Gallus gallus LOC101749352 Maestro heat like repeat family member 1 [A0A1D5PUD1]

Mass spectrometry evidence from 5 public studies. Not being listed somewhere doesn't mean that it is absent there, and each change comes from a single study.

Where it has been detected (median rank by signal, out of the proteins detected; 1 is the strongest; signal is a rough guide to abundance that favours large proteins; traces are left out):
- midbrain | rank 1800 of 5800 (1 study)
- chondrogenic micromass culture | rank 2600 of 5900 (1 study)
- brain | rank 2700 of 6300 (1 study)
- DT40 cells | rank 3000 of 5100 (2 studies, 2000 to 4000)

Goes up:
- day 6 vs day 1 of chondrogenic culture [chondrogenic micromass cultures from chicken embryonic limb bud chondroprogenitor cells]: 1.6-fold (n=3)

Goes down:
- day 15 vs day 1 of chondrogenic culture [chondrogenic micromass cultures from chicken embryonic limb bud chondroprogenitor cells]: 1.9-fold (n=3)